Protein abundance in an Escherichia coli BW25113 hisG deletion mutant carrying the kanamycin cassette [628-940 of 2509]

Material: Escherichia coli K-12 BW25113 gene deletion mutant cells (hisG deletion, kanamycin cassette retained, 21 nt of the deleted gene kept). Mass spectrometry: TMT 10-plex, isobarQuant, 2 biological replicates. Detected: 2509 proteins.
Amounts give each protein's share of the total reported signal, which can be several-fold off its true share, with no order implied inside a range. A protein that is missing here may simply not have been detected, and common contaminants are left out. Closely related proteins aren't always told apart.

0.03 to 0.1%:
gene	name
alr	Alanine racemase, biosynthetic
aroC	Chorismate synthase
aroH	Phospho-2-dehydro-3-deoxyheptonate aldolase, Trp-sensitive
cirA	Colicin I receptor
coaBC	Coenzyme A biosynthesis bifunctional protein CoaBC
cpoB	Cell division coordinator CpoB
dcp	Dipeptidyl carboxypeptidase
degQ	Periplasmic pH-dependent serine endoprotease DegQ
epd	D-erythrose-4-phosphate dehydrogenase
exuR	Exu regulon transcriptional regulator
fadL	Long-chain fatty acid transport protein
fiu	Catecholate siderophore receptor Fiu
fmt	Methionyl-tRNA formyltransferase
folC	Dihydrofolate synthase/folylpolyglutamate synthase
folD	Bifunctional protein FolD
folE	GTP cyclohydrolase 1
fre	NAD(P)H-flavin reductase
fruB	Multiphosphoryl transfer protein
ftnA	Bacterial non-heme ferritin
ftsK	DNA translocase FtsK
gabD	Succinate-semialdehyde dehydrogenase [NADP(+)] GabD
glgP	Glycogen phosphorylase
glnB	Nitrogen regulatory protein P-II 1
glpF	Glycerol uptake facilitator protein
glpT	Glycerol-3-phosphate transporter
gnsA	Protein GnsA
gpt	Xanthine-guanine phosphoribosyltransferase
grxD	Glutaredoxin 4
gudD	Glucarate dehydratase
gutQ	Arabinose 5-phosphate isomerase GutQ
hcp	Hydroxylamine reductase
hemN	Oxygen-independent coproporphyrinogen III oxidase
hemY	Protein HemY
hflX	GTPase HflX
hmp	Flavohemoprotein
hxpB	Hexitol phosphatase B
iadA	Isoaspartyl dipeptidase
ihfB	Integration host factor subunit beta
ilvB	Acetolactate synthase isozyme 1 large subunit
iscA	Iron-binding protein IscA
lepB	Signal peptidase I
lolD	Lipoprotein-releasing system ATP-binding protein LolD
lptB	Lipopolysaccharide export system ATP-binding protein LptB
luxS	S-ribosylhomocysteine lyase
malM	Maltose operon periplasmic protein
malT	HTH-type transcriptional regulator MalT
manA	Mannose-6-phosphate isomerase
maoP	Macrodomain Ori protein
metL	Bifunctional aspartokinase/homoserine dehydrogenase 2
modA	Molybdate-binding protein ModA
mtnN	5'-methylthioadenosine/S-adenosylhomocysteine nucleosidase
mukF	Chromosome partition protein MukF
murD	UDP-N-acetylmuramoylalanine--D-glutamate ligase
murE	UDP-N-acetylmuramoyl-L-alanyl-D-glutamate--2,6-diaminopimelate ligase
nadC	Nicotinate-nucleotide pyrophosphorylase [carboxylating]
nfuA	Fe/S biogenesis protein NfuA
nikA	Nickel-binding periplasmic protein
oppD	Oligopeptide transport ATP-binding protein OppD
orn	Oligoribonuclease
pfkB	ATP-dependent 6-phosphofructokinase isozyme 2
pflA	Pyruvate formate-lyase 1-activating enzyme
pitA	Low-affinity inorganic phosphate transporter PitA
pntB	NAD(P) transhydrogenase subunit beta
potA	Spermidine/putrescine import ATP-binding protein PotA
ppiA	Peptidyl-prolyl cis-trans isomerase A
ppx	Exopolyphosphatase
preT	NAD-dependent dihydropyrimidine dehydrogenase subunit PreT
psd	Phosphatidylserine decarboxylase proenzyme
pstB	Phosphate import ATP-binding protein PstB
purF	Amidophosphoribosyltransferase
purR	HTH-type transcriptional repressor PurR
pyrB	Aspartate carbamoyltransferase catalytic subunit
pyrI	Aspartate carbamoyltransferase regulatory chain
queF	NADPH-dependent 7-cyano-7-deazaguanine reductase
rdgC	Recombination-associated protein RdgC
relA	GTP pyrophosphokinase
rhlE	ATP-dependent RNA helicase RhlE
ribB	3,4-dihydroxy-2-butanone 4-phosphate synthase
ribD	Riboflavin biosynthesis protein RibD
ribF	Bifunctional riboflavin kinase/FMN adenylyltransferase
rlmD	23S rRNA (uracil(1939)-C(5))-methyltransferase RlmD
rluC	Ribosomal large subunit pseudouridine synthase C
rpe	Ribulose-phosphate 3-epimerase
rpiA	Ribose-5-phosphate isomerase A
rpmD	Large ribosomal subunit protein uL30
rpmJ	Large ribosomal subunit protein bL36A
sdaA	L-serine dehydratase 1
solA	N-methyl-L-tryptophan oxidase
speB	Agmatinase
speD	S-adenosylmethionine decarboxylase proenzyme
srlD	Sorbitol-6-phosphate 2-dehydrogenase
sseA	3-mercaptopyruvate sulfurtransferase
tcdA	tRNA threonylcarbamoyladenosine dehydratase
thyA	Thymidylate synthase
tldD	Metalloprotease TldD
tolA	Tol-Pal system protein TolA
trmD	tRNA (guanine-N(1)-)-methyltransferase
trmJ	tRNA (cytidine/uridine-2'-O-)-methyltransferase TrmJ
truD	tRNA pseudouridine synthase D
tyrR	HTH-type transcriptional regulatory protein TyrR
uacR	Putative uric acid sigma-54-dependent transcriptional regulator UacR
uspA	Universal stress protein A
uspF	Universal stress protein F
uxuB	D-mannonate oxidoreductase
wzzE	ECA polysaccharide chain length modulation protein
xseA	Exodeoxyribonuclease 7 large subunit
ybaB	Nucleoid-associated protein YbaB
ybhC	Putative acyl-CoA thioester hydrolase YbhC
ybiS	Probable L,D-transpeptidase YbiS
ydcY	Uncharacterized protein YdcY
ydhQ	Protein YdhQ
yejK	Nucleoid-associated protein YejK
yfdH	Prophage bactoprenol glucosyl transferase homolog
yhjJ	Protein YhjJ
yidA	Sugar phosphatase YidA
ynfB	UPF0482 protein YnfB
yoaB	RutC family protein YoaB
yqhD	NADPH-dependent aldehyde reductase YqhD

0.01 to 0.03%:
gene	description
alaA	Glutamate-pyruvate aminotransferase AlaA
amiC	N-acetylmuramoyl-L-alanine amidase AmiC
amn	AMP nucleosidase
ampC	Beta-lactamase
arcB	Aerobic respiration control sensor protein ArcB
argG	Argininosuccinate synthase
argT	Lysine/arginine/ornithine-binding periplasmic protein
aroA	3-phosphoshikimate 1-carboxyvinyltransferase
asmA	Protein AsmA
atpC	ATP synthase epsilon chain
avtA	Valine--pyruvate aminotransferase
azoR	FMN-dependent NADH:quinone oxidoreductase
betB	Betaine aldehyde dehydrogenase
borD	Prophage lipoprotein Bor homolog
cbpA	Curved DNA-binding protein
cfa	Cyclopropane-fatty-acyl-phospholipid synthase
clpP	ATP-dependent Clp protease proteolytic subunit
cmk	Cytidylate kinase
coaA	Pantothenate kinase
codA	Cytosine deaminase
corC	Magnesium and cobalt efflux protein CorC
creA	Protein CreA
cspA	Cold shock protein CspA
cydB	Cytochrome bd-I ubiquinol oxidase subunit 2
cydC	Glutathione/L-cysteine transport system ATP-binding/permease protein CydC
cysB	HTH-type transcriptional regulator CysB
cysG	Siroheme synthase
dcuA	C4-dicarboxylate transporter DcuA
dhaK	PEP-dependent dihydroxyacetone kinase, dihydroxyacetone-binding subunit DhaK
dhaM	PEP-dependent dihydroxyacetone kinase, phosphoryl donor subunit DhaM
dkgA	Methylglyoxal reductase DkgA
dnaG	DNA primase
dnaN	Beta sliding clamp
dnaX	DNA polymerase III subunit tau
dolP	Outer membrane lipoprotein DolP
edd	Phosphogluconate dehydratase
eptC	Phosphoethanolamine transferase EptC
era	GTPase Era
fdnH	Formate dehydrogenase, nitrate-inducible, iron-sulfur subunit
fdoH	Formate dehydrogenase-O iron-sulfur subunit
fecE	Fe(3+) dicitrate transport ATP-binding protein FecE
fimC	Chaperone protein FimC
fldA	Flavodoxin 1
folB	Dihydroneopterin aldolase
folX	Dihydroneopterin triphosphate 2'-epimerase
ftsN	Cell division protein FtsN
fucO	Lactaldehyde reductase
fumC	Fumarate hydratase class II
garD	Galactarate dehydratase (L-threo-forming)
garR	2-hydroxy-3-oxopropionate reductase
gatC	PTS system galactitol-specific EIIC component
gcd	Quinoprotein glucose dehydrogenase
ghrA	Glyoxylate/hydroxypyruvate reductase A
ghrB	Glyoxylate/hydroxypyruvate reductase B
gldA	Glycerol dehydrogenase
glgC	Glucose-1-phosphate adenylyltransferase
glk	Glucokinase
glnD	Bifunctional uridylyltransferase/uridylyl-removing enzyme
gloA	Lactoylglutathione lyase
gpmB	Probable phosphoglycerate mutase GpmB
gpr	L-glyceraldehyde 3-phosphate reductase
gpsA	Glycerol-3-phosphate dehydrogenase [NAD(P)+]
grxB	Glutaredoxin 2
grxC	Glutaredoxin 3
gsk	Guanosine-inosine kinase
gss	Bifunctional glutathionylspermidine synthetase/amidase
hisA	1-(5-phosphoribosyl)-5-[(5-phosphoribosylamino)methylideneamino] imidazole-4-carboxamide isomerase
hrpB	ATP-dependent RNA helicase HrpB
htrL	Protein HtrL
hybA	Hydrogenase-2 operon protein HybA
hybO	Hydrogenase-2 small chain
ispA	Farnesyl diphosphate synthase
katE	Catalase HPII
letB	Lipophilic envelope-spanning tunnel protein B
lolB	Outer-membrane lipoprotein LolB
lptE	LPS-assembly lipoprotein LptE
lpxD	UDP-3-O-(3-hydroxymyristoyl)glucosamine N-acyltransferase
ltaE	Low specificity L-threonine aldolase
lysC	Lysine-sensitive aspartokinase 3
malF	Maltose/maltodextrin transport system permease protein MalF
malY	Protein MalY
mdaB	NADPH:quinone oxidoreductase MdaB
mdoD	Glucans biosynthesis protein D
menC	o-succinylbenzoate synthase
minC	Septum site-determining protein MinC
moaB	Molybdenum cofactor biosynthesis protein B
modE	DNA-binding transcriptional dual regulator ModE
mreC	Cell shape-determining protein MreC
mrr	Type IV methyl-directed restriction enzyme EcoKMrr
mscM	Miniconductance mechanosensitive channel MscM
msrC	Free methionine-R-sulfoxide reductase
mtlA	PTS system mannitol-specific EIICBA component
mug	G/U mismatch-specific DNA glycosylase
murF	UDP-N-acetylmuramoyl-tripeptide--D-alanyl-D-alanine ligase
murG	UDP-N-acetylglucosamine--N-acetylmuramyl-(pentapeptide) pyrophosphoryl-undecaprenol N-acetylglucosamine transferase
murQ	N-acetylmuramic acid 6-phosphate etherase
nadR	Trifunctional NAD biosynthesis/regulator protein NadR
nagA	N-acetylglucosamine-6-phosphate deacetylase
nagC	DNA-binding transcriptional dual regulator NagC
nagD	Ribonucleotide monophosphatase NagD
nanK	N-acetylmannosamine kinase
nanY	2,7-anhydro-N-acetylneuraminate hydratase
nfsA	Oxygen-insensitive NADPH nitroreductase
nlpD	Murein hydrolase activator NlpD
nmpC	Putative outer membrane porin protein NmpC
nrdR	Transcriptional repressor NrdR
nuoJ	NADH-quinone oxidoreductase subunit J
osmC	Peroxiredoxin OsmC
oxyR	DNA-binding transcriptional dual regulator OxyR
panB	3-methyl-2-oxobutanoate hydroxymethyltransferase
pdxY	Pyridoxal kinase PdxY
pheA	Bifunctional chorismate mutase/prephenate dehydratase
phoP	Transcriptional regulatory protein PhoP
pqqL	Probable zinc protease PqqL
prfA	Peptide chain release factor RF1
prmB	Ribosomal protein uL3 glutamine methyltransferase
proXp-y	Multifunctional Ser/Thr-tRNA deacylase ProXp-y
pth	Peptidyl-tRNA hydrolase
purU	Formyltetrahydrofolate deformylase
radA	DNA repair protein RadA
rbsK	Ribokinase
rcsD	Phosphotransferase RcsD
ribE	6,7-dimethyl-8-ribityllumazine synthase
rlmB	23S rRNA (guanosine-2'-O-)-methyltransferase RlmB
rlmG	Ribosomal RNA large subunit methyltransferase G
rluD	Ribosomal large subunit pseudouridine synthase D
rna	Ribonuclease I
rodZ	Cytoskeleton protein RodZ
roxA	Ribosomal protein uL16 3-hydroxylase
rph	Truncated inactive ribonuclease PH
rpoN	RNA polymerase sigma-54 factor
rpsP	Small ribosomal subunit protein bS16
rsmA	Ribosomal RNA small subunit methyltransferase A
rsmB	Ribosomal RNA small subunit methyltransferase B
rsmE	Ribosomal RNA small subunit methyltransferase E
rsuA	Ribosomal small subunit pseudouridine synthase A
sapA	Probable ABC transporter periplasmic-binding protein SapA
selA	L-seryl-tRNA(Sec) selenium transferase
serA	D-3-phosphoglycerate dehydrogenase
smpB	SsrA-binding protein
spoT	Bifunctional (p)ppGpp synthase/hydrolase SpoT
sufC	Probable ATP-dependent transporter SufC
talA	Transaldolase A
tdk	Thymidine kinase
tehB	Tellurite methyltransferase
thiB	Thiamine-binding periplasmic protein
thrB	Homoserine kinase
tolQ	Tol-Pal system protein TolQ
topB	DNA topoisomerase 3
trhO	tRNA uridine(34) hydroxylase
trkA	Trk system potassium uptake protein TrkA
trmA	tRNA/tmRNA (uracil-C(5))-methyltransferase
ubiG	Ubiquinone biosynthesis O-methyltransferase
usg	USG-1 protein
uspE	Universal stress protein E
uvrB	UvrABC system protein B
uvrY	Response regulator UvrY
waaO	Lipopolysaccharide glucosyltransferase WaaO
waaS	Lipopolysaccharide core biosynthesis protein WaaS
waaU	Putative lipopolysaccharide heptosyltransferase 4
wecB	UDP-N-acetylglucosamine 2-epimerase
wecE	dTDP-4-amino-4,6-dideoxygalactose transaminase
xthA	Exodeoxyribonuclease III
yahK	Aldehyde reductase YahK
yaiL	Uncharacterized protein YaiL
yajG	Uncharacterized lipoprotein YajG
ybjX	Uncharacterized protein YbjX
ycbX	Uncharacterized protein YcbX
ycdX	Probable phosphatase YcdX
ycfP	UPF0227 protein YcfP
yciO	Uncharacterized protein YciO
ydcL	Uncharacterized lipoprotein YdcL
yeaD	Putative glucose-6-phosphate 1-epimerase
yeaG	Serine/threonine kinase YeaG
yedD	Uncharacterized lipoprotein YedD
yeeZ	Protein YeeZ
yfgD	Uncharacterized protein YfgD
yggL	Uncharacterized protein YggL
yggS	Pyridoxal phosphate homeostasis protein
yggX	Probable Fe(2+)-trafficking protein
ygiQ	UPF0313 protein YgiQ
ygiW	Protein YgiW
ygjR	Uncharacterized oxidoreductase YgjR
yhbY	RNA-binding protein YhbY
yheS	Probable ATP-binding protein YheS
yhhX	Uncharacterized oxidoreductase YhhX
yiaF	Uncharacterized protein YiaF
yibL	Uncharacterized protein YibL
yibN	Uncharacterized protein YibN
yjhU	Uncharacterized transcriptional regulator YjhU
yjjI	Uncharacterized protein YjjI
yrfF	Putative membrane protein IgaA homolog
ytfQ	Galactofuranose-binding protein YtfQ
zapG	Z-ring associated protein G
znuA	High-affinity zinc uptake system protein ZnuA